DCUN1D1 (DCN1-like protein), Macaca mulatta [A0A1D5R3Q5]

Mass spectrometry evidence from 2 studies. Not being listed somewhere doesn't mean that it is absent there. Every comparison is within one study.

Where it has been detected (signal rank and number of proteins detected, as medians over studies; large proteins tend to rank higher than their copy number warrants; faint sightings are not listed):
* seminal plasma | #830 of 1600 (1 study)
* superior temporal gyrus | #2100 of 6000 (1 study)
* liver | #2300 of 4900 (1 study)
* ileocecum | #2500 of 5300 (1 study)
* hippocampus | #2800 of 5800 (1 study)
* cecum | #3000 of 6500 (1 study)
* fallopian tube | #2900 of 6400 (1 study)
* thymus | #3100 of 6800 (1 study)
* pituitary gland | #3300 of 7200 (1 study)
* supramarginal gyrus | #3100 of 6200 (1 study)
* frontal pole | #3100 of 6000 (1 study)
* hypothalamus | #3200 of 6100 (1 study)
* spleen | #3300 of 6400 (1 study)
* aortic arch | #3000 of 4800 (1 study)
* skin of back | #3200 of 5300 (1 study)
* uterus | #3100 of 4800 (1 study)
* adrenal gland | #3900 of 7100 (1 study)
* duodenum | #3600 of 5900 (1 study)
* stomach | #3900 of 6600 (1 study)
* kidney | #3900 of 5900 (1 study)
* lung | #4200 of 6200 (1 study)